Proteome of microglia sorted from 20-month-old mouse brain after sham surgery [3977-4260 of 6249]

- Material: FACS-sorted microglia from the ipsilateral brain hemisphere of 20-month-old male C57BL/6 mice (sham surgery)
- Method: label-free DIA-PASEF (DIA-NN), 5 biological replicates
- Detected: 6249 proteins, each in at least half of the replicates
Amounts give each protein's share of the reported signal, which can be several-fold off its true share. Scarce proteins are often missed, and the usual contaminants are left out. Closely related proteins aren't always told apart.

gene_name,protein_name,share (ppm),found_in
Ccdc186,Coiled-coil domain-containing protein 186,26,5/5
Psmb5,Proteasome subunit beta type-5,26,4/5
Hvcn1,Voltage-gated hydrogen channel 1,26,5/5
Abhd10,"Palmitoyl-protein thioesterase ABHD10, mitochondrial",26,5/5
Rbm12b2,RNA-binding protein 12B-B,26,5/5
Slc44a2,Choline transporter-like protein 2,26,5/5
Letmd1,LETM1 domain-containing protein 1,25,5/5
Septin5,Septin-5,25,5/5
Kdm2a,Lysine-specific demethylase 2A,25,5/5
Tor4a,Torsin-4A,25,5/5
Polr1g,DNA-directed RNA polymerase I subunit RPA34,25,5/5
Rabggtb,Geranylgeranyl transferase type-2 subunit beta,25,5/5
Becn1,Beclin-1,25,5/5
Rcn1,Reticulocalbin-1,25,5/5
Serpinb6,Serpin B6,25,5/5
Igsf6,Immunoglobulin superfamily member 6,25,5/5
Akna,Microtubule organization protein AKNA,25,5/5
Eif4enif1,Eukaryotic translation initiation factor 4E transporter,25,5/5
Pofut2,GDP-fucose protein O-fucosyltransferase 2,25,5/5
Cdkal1,Threonylcarbamoyladenosine tRNA methylthiotransferase,25,5/5
Rabgap1,Rab GTPase-activating protein 1,25,5/5
Rsbn1l,Round spermatid basic protein 1-like,25,4/5
Mrpl23,Large ribosomal subunit protein uL23m,25,5/5
Tp53rkb,EKC/KEOPS complex subunit Tp53rkb,25,5/5
Pnpt1,"Polyribonucleotide nucleotidyltransferase 1, mitochondrial",25,5/5
Parp14,Protein mono-ADP-ribosyltransferase PARP14,25,5/5
Rpl7l1,Large ribosomal subunit protein uL30-like 1,25,5/5
Peak1,Inactive tyrosine-protein kinase PEAK1,25,5/5
Acot8,Acyl-coenzyme A thioesterase 8,25,5/5
Yju2,Splicing factor YJU2,25,5/5
Niban2,Protein Niban 2,25,5/5
Ints3,Integrator complex subunit 3,25,5/5
Ddx18,ATP-dependent RNA helicase DDX18,25,5/5
Ndufaf5,"Arginine-hydroxylase NDUFAF5, mitochondrial",25,5/5
Acsbg1,Long-chain-fatty-acid--CoA ligase ACSBG1,25,5/5
Dnajb2,DnaJ homolog subfamily B member 2,25,5/5
Cyhr1,,25,5/5
Timm29,Mitochondrial import inner membrane translocase subunit Tim29,25,5/5
Tnpo2,Transportin-2,25,5/5
Ampd3,AMP deaminase 3,25,5/5
Ppme1,Protein phosphatase methylesterase 1,25,5/5
Tram1,Translocating chain-associated membrane protein 1,25,5/5
Znf830,Zinc finger protein 830,25,5/5
Trem2,Triggering receptor expressed on myeloid cells 2,25,5/5
Myo5b,Unconventional myosin-Vb,25,4/5
Ankrd46,Ankyrin repeat domain-containing protein 46,25,4/5
Pold1,DNA polymerase delta catalytic subunit,25,5/5
Sall2,Sal-like protein 2,25,5/5
Nt5c3b,7-methylguanosine phosphate-specific 5'-nucleotidase,25,5/5
Zc3h7b,Zinc finger CCCH type containing 7B,25,5/5
Znfx1,NFX1-type zinc finger-containing protein 1,25,5/5
Pigg,"Phosphatidylinositol glycan anchor biosynthesis, class G",25,4/5
Mcm5,DNA replication licensing factor MCM5,25,5/5
Plaat3,Phospholipase A and acyltransferase 3,25,5/5
Tbl3,Transducin beta-like protein 3,25,5/5
Mrpl22,Large ribosomal subunit protein uL22m,25,5/5
Trp53i11,Tumor protein p53-inducible protein 11,25,5/5
Znf592,Zinc finger protein 592,25,5/5
Tfdp1,Transcription factor Dp-1,25,5/5
Ubap2,Ubiquitin-associated protein 2,25,5/5
Sbno1,Protein strawberry notch homolog 1,25,5/5
Ncoa2,Nuclear receptor coactivator 2,25,5/5
Ifih1,Interferon-induced helicase C domain-containing protein 1,25,5/5
Pgm2l1,"Glucose 1,6-bisphosphate synthase",25,5/5
Tor2a,Torsin-2A,25,5/5
Wdr83,WD repeat domain-containing protein 83,25,5/5
Tagln3,Transgelin-3,25,5/5
Atf2,Cyclic AMP-dependent transcription factor ATF-2,25,5/5
Fhl3,Four and a half LIM domains protein 3,25,5/5
Grwd1,Glutamate-rich WD repeat-containing protein 1,25,5/5
Dctn5,Dynactin subunit 5,25,5/5
Smarcad1,SWI/SNF-related matrix-associated actin-dependent regulator of chromatin subfamily A containing DEAD/H box 1,25,5/5
Vps8,Vacuolar protein sorting-associated protein 8 homolog,25,5/5
Eogt,EGF domain-specific O-linked N-acetylglucosamine transferase,25,5/5
Phf6,PHD finger protein 6,25,5/5
Ogdhl,"2-oxoglutarate dehydrogenase-like, mitochondrial",25,5/5
Napb,Beta-soluble NSF attachment protein,25,5/5
Ints2,Integrator complex subunit 2,25,5/5
Ube2g1,Ubiquitin-conjugating enzyme E2 G1,25,5/5
Efl1,Elongation factor-like GTPase 1,25,5/5
Esf1,ESF1 homolog,25,5/5
Cyb5d2,Neuferricin,25,5/5
Ankzf1,tRNA endonuclease ANKZF1,25,5/5
Slc4a2,Anion exchange protein 2,25,5/5
Zeb1,Zinc finger E-box-binding homeobox 1,25,5/5
Wdr48,WD repeat-containing protein 48,25,5/5
Prps1l1,ribose-phosphate diphosphokinase,25,5/5
Rras2,Ras-related protein R-Ras2,25,5/5
Garnl3,GTPase-activating Rap/Ran-GAP domain-like protein 3,25,5/5
Naip2,Baculoviral IAP repeat-containing protein 1b,25,5/5
Ring1,E3 ubiquitin-protein ligase RING1,25,5/5
FRRS1,Ferric-chelate reductase 1,25,5/5
Cdkn1b,Cyclin-dependent kinase inhibitor 1B,25,5/5
Pcf11,Pre-mRNA cleavage complex 2 protein Pcf11,25,5/5
Tor1aip2,Torsin-1A-interacting protein 2,25,5/5
Utp14a,U3 small nucleolar RNA-associated protein 14 homolog A,25,5/5
Zbtb7a,Zinc finger and BTB domain-containing protein 7A,25,5/5
Plin3,Perilipin-3,25,5/5
Rab12,Ras-related protein Rab-12,25,5/5
Uchl1,Ubiquitin carboxyl-terminal hydrolase isozyme L1,25,5/5
Atg16l1,Autophagy-related protein 16-1,25,5/5
Arhgap9,ArhGAP9,25,5/5
Nrbf2,Nuclear receptor-binding factor 2,25,5/5
Ciz1,CDKN1A interacting zinc finger protein 1,25,5/5
Zc3hc1,Zinc finger C3HC-type protein 1,24,5/5
Angel2,Protein angel homolog 2,24,5/5
Ube2f,NEDD8-conjugating enzyme UBE2F,24,5/5
Spock2,Testican-2,24,5/5
Cfl2,Cofilin-2,24,5/5
Eif2b2,Translation initiation factor eIF2B subunit beta,24,5/5
Get4,Golgi to ER traffic protein 4 homolog,24,5/5
Rasa1,Ras GTPase-activating protein 1,24,5/5
Bag4,BAG family molecular chaperone regulator 4,24,5/5
Sncg,Gamma-synuclein,24,4/5
Fchsd2,F-BAR and double SH3 domains protein 2,24,5/5
Nfkb2,Nuclear factor NF-kappa-B p100 subunit,24,5/5
Epn2,Epsin-2,24,5/5
Mcm4,DNA replication licensing factor MCM4,24,5/5
Sdhaf4,"Succinate dehydrogenase assembly factor 4, mitochondrial",24,5/5
Ep400,E1A-binding protein p400,24,5/5
Ahdc1,Transcription factor Gibbin,24,5/5
Elac2,Zinc phosphodiesterase ELAC protein 2,24,5/5
Tap1,Antigen peptide transporter 1,24,5/5
Mt-Cyb,Cytochrome b,24,5/5
Tmem168,Transmembrane protein 168,24,5/5
Myo1g,Unconventional myosin-Ig,24,5/5
Foxp1,Forkhead box protein P1,24,5/5
Aldh1b1,"Aldehyde dehydrogenase X, mitochondrial",24,5/5
Arfgap3,ADP-ribosylation factor GTPase-activating protein 3,24,5/5
Kansl3,KAT8 regulatory NSL complex subunit 3,24,5/5
Plekho1,Pleckstrin homology domain-containing family O member 1,24,5/5
Dnm1,Dynamin-1,24,5/5
Lipe,Hormone-sensitive lipase,24,5/5
Reps1,RalBP1-associated Eps domain-containing protein 1,24,5/5
Akirin2,Akirin-2,24,5/5
Tpm2,Tropomyosin beta chain,24,5/5
Rfx1,MHC class II regulatory factor RFX1,24,5/5
Uqcc1,Ubiquinol-cytochrome c reductase complex assembly factor 1,24,5/5
Phc2,Polyhomeotic-like protein 2,24,5/5
Usp47,Ubiquitin carboxyl-terminal hydrolase 47,24,5/5
Hspa4l,Heat shock 70 kDa protein 4L,24,5/5
Mrrf,"Ribosome-recycling factor, mitochondrial",24,5/5
Trmt1l,tRNA (guanine(27)-N(2))-dimethyltransferase,24,5/5
H2-Aa,"H-2 class II histocompatibility antigen, A-B alpha chain",24,5/5
Csnk1a1,Casein kinase I isoform alpha,24,5/5
Rfc5,Replication factor C subunit 5,24,5/5
Luzp2,Leucine zipper protein 2,24,5/5
5730455P16Rik,,24,5/5
Amacr,Alpha-methylacyl-CoA racemase,24,5/5
Ass1,Argininosuccinate synthase,24,5/5
Stard9,StAR-related lipid transfer protein 9,24,5/5
Trrap,Transformation/transcription domain-associated protein,24,5/5
Gabpb2,GA-binding protein subunit beta-2,24,5/5
Nsd3,Histone-lysine N-methyltransferase NSD3,24,5/5
Pcbp3,Poly(rC)-binding protein 3,24,5/5
Gnb5,Guanine nucleotide-binding protein subunit beta-5,24,5/5
Sh3pxd2a,SH3 and PX domain-containing protein 2A,24,5/5
Smpdl3b,Acid sphingomyelinase-like phosphodiesterase 3b,24,5/5
Sec24b,"SEC24 homolog B, COPII coat complex component",24,5/5
Pcid2,PCI domain-containing protein 2,24,5/5
Aatf,Protein AATF,24,5/5
Med28,Mediator of RNA polymerase II transcription subunit 28,24,5/5
Gnai1,Guanine nucleotide-binding protein G(i) subunit alpha-1,24,5/5
Nfam1,NFAT activation molecule 1,24,5/5
Jpt1,Jupiter microtubule associated homolog 1,24,5/5
Tprg1l,Tumor protein p63-regulated gene 1-like protein,24,5/5
Mrpl3,Large ribosomal subunit protein uL3m,24,5/5
Tbk1,Serine/threonine-protein kinase TBK1,24,5/5
Myd88,Myeloid differentiation primary response protein MyD88,24,5/5
Stx17,Syntaxin-17,24,5/5
Tubgcp3,Gamma-tubulin complex component 3,24,5/5
Kansl2,KAT8 regulatory NSL complex subunit 2,24,5/5
Ripk2,Receptor-interacting serine/threonine-protein kinase 2,24,5/5
Rab2b,Ras-related protein Rab-2B,24,5/5
Nfxl1,"Nuclear transcription factor, X-box binding-like 1",24,5/5
Rpp40,Ribonuclease P protein subunit p40,24,5/5
Arl4c,ADP-ribosylation factor-like protein 4C,24,5/5
Fmr1,Fragile X messenger ribonucleoprotein 1,24,5/5
Mtpap,"Poly(A) RNA polymerase, mitochondrial",24,5/5
Ppp1r9a,"Protein phosphatase 1, regulatory subunit 9A",24,5/5
Atxn7l3b,Ataxin-7-like protein 3B,24,5/5
Mrgbp,MRG/MORF4L-binding protein,24,5/5
Mlst8,Target of rapamycin complex subunit LST8,24,5/5
Ca4,Carbonic anhydrase 4,24,5/5
Aftph,Aftiphilin,24,5/5
Q8VE95,UPF0598 protein C8orf82 homolog,23,5/5
Plbd1,Phospholipase B-like 1,23,5/5
Mpdu1,Mannose-P-dolichol utilization defect 1 protein,23,5/5
Gtf2e1,General transcription factor IIE subunit 1,23,5/5
Arfgef2,Brefeldin A-inhibited guanine nucleotide-exchange protein 2,23,5/5
Cdc34,Ubiquitin-conjugating enzyme E2 R1,23,5/5
Scyl1,N-terminal kinase-like protein,23,5/5
Smad4,Mothers against decapentaplegic homolog 4,23,5/5
Vps51,Vacuolar protein sorting-associated protein 51 homolog,23,5/5
Cab39l,Calcium-binding protein 39-like,23,5/5
Atp8a2,Phospholipid-transporting ATPase IB,23,5/5
Utrn,Utrophin,23,5/5
Chn2,Chimaerin,23,5/5
Mrps21,Small ribosomal subunit protein bS21m,23,5/5
Adap1,ArfGAP with dual PH domains 1,23,5/5
Nlrx1,NLR family member X1,23,5/5
Aimp2,Aminoacyl tRNA synthase complex-interacting multifunctional protein 2,23,5/5
Prkca,Protein kinase C alpha type,23,5/5
Gnpnat1,Glucosamine 6-phosphate N-acetyltransferase,23,5/5
Sil1,Nucleotide exchange factor SIL1,23,5/5
Eipr1,EARP and GARP complex-interacting protein 1,23,5/5
Sin3b,Paired amphipathic helix protein Sin3b,23,5/5
Gfpt1,Glutamine--fructose-6-phosphate aminotransferase [isomerizing] 1,23,5/5
Yars2,"Tyrosine--tRNA ligase, mitochondrial",23,5/5
Ino80e,INO80 complex subunit E,23,5/5
Sdhaf2,"Succinate dehydrogenase assembly factor 2, mitochondrial",23,5/5
Dnajc5,DnaJ homolog subfamily C member 5,23,5/5
Capn2,Calpain-2 catalytic subunit,23,5/5
Alad,Delta-aminolevulinic acid dehydratase,23,5/5
Ccdc167,Coiled-coil domain-containing protein 167,23,5/5
Rel,Proto-oncogene c-Rel,23,5/5
Siae,Sialate O-acetylesterase,23,5/5
Inpp1,Inositol polyphosphate 1-phosphatase,23,5/5
Tmem167a,Protein kish-A,23,5/5
Hsdl1,Inactive hydroxysteroid dehydrogenase-like protein 1,23,5/5
Tfcp2,Alpha-globin transcription factor CP2,23,5/5
Pkig,cAMP-dependent protein kinase inhibitor gamma,23,5/5
Gxylt1,Glucoside xylosyltransferase 1,23,5/5
Ezh1,Histone-lysine N-methyltransferase EZH1,23,4/5
Themis2,Protein THEMIS2,23,5/5
Sirt7,NAD-dependent protein deacetylase sirtuin-7,23,5/5
Tcf20,Transcription factor 20,23,5/5
Shoc2,Leucine-rich repeat protein SHOC-2,23,5/5
Stab1,Stabilin-1,23,5/5
Mvd,Diphosphomevalonate decarboxylase,23,5/5
Atf1,Cyclic AMP-dependent transcription factor ATF-1,23,5/5
Siglech,Sialic acid binding Ig-like lectin H,23,5/5
Ercc1,DNA excision repair protein ERCC-1,23,5/5
Clp1,Polyribonucleotide 5'-hydroxyl-kinase Clp1,23,5/5
Cpeb2,Cytoplasmic polyadenylation element-binding protein 2,23,5/5
Tasor,Protein TASOR,23,5/5
Gid4,Glucose-induced degradation protein 4 homolog,23,5/5
Arfrp1,ADP-ribosylation factor-related protein 1,23,5/5
Rab22a,Ras-related protein Rab-22A,23,5/5
Atxn1l,Ataxin-1-like,23,5/5
Mrpl1,Large ribosomal subunit protein uL1m,23,5/5
Mrps6,Small ribosomal subunit protein bS6m,23,5/5
Cdk4,Cyclin-dependent kinase 4,23,5/5
Hbs1l,HBS1-like protein,23,5/5
Trim21,E3 ubiquitin-protein ligase TRIM21,23,5/5
Qrsl1,"Glutamyl-tRNA(Gln) amidotransferase subunit A, mitochondrial",23,5/5
Ddx49,Probable ATP-dependent RNA helicase DDX49,23,5/5
Dnajc10,DnaJ homolog subfamily C member 10,23,5/5
Map2k4,Dual specificity mitogen-activated protein kinase kinase 4,23,5/5
Zscan26,Zinc finger and SCAN domain-containing protein 26,23,5/5
Phf21a,PHD finger protein 21A,23,5/5
Mios,GATOR2 complex protein MIOS,23,5/5
Nop14,Nucleolar protein 14,23,5/5
Ipo8,Importin-8,23,5/5
Amph,Amphiphysin,23,5/5
Ermn,Ermin,23,4/5
Ipo4,Importin-4,23,5/5
Akap13,A-kinase anchor protein 13,23,5/5
Mthfr,Methylenetetrahydrofolate reductase (NADPH),23,4/5
Sp140,Sp140 nuclear body protein,23,5/5
Ctu2,Cytoplasmic tRNA 2-thiolation protein 2,23,5/5
Cbx7,Chromobox protein homolog 7,23,5/5
Kansl1,KAT8 regulatory NSL complex subunit 1,23,5/5
Bckdhb,"2-oxoisovalerate dehydrogenase subunit beta, mitochondrial",23,5/5
Uros,Uroporphyrinogen-III synthase,23,5/5
Uckl1,Uridine-cytidine kinase-like 1,23,5/5
Pdp2,"[Pyruvate dehydrogenase [acetyl-transferring]]-phosphatase 2, mitochondrial",23,5/5
Hs2st1,Heparan sulfate 2-O-sulfotransferase 1,23,5/5
Zfyve1,Zinc finger FYVE domain-containing protein 1,23,5/5
Alg2,"Alpha-1,3/1,6-mannosyltransferase ALG2",23,5/5
Ppp2r5a,Serine/threonine-protein phosphatase 2A 56 kDa regulatory subunit alpha isoform,23,5/5
Plin1,Perilipin-1,23,5/5
Pi4k2a,Phosphatidylinositol 4-kinase type 2-alpha,23,5/5
Ak4,"Adenylate kinase 4, mitochondrial",22,5/5
Tle4,Transducin-like enhancer protein 4,22,5/5
Ubr2,E3 ubiquitin-protein ligase UBR2,22,4/5
Anapc1,Anaphase-promoting complex subunit 1,22,5/5
Tbcc,Tubulin-specific chaperone C,22,5/5
Clptm1l,Lipid scramblase CLPTM1L,22,5/5
Tmem230,Transmembrane protein 230,22,5/5
Crym,Ketimine reductase mu-crystallin,22,5/5
Limk1,LIM domain kinase 1,22,5/5
Rdh11,Retinol dehydrogenase 11,22,5/5
Adar,Double-stranded RNA-specific adenosine deaminase,22,5/5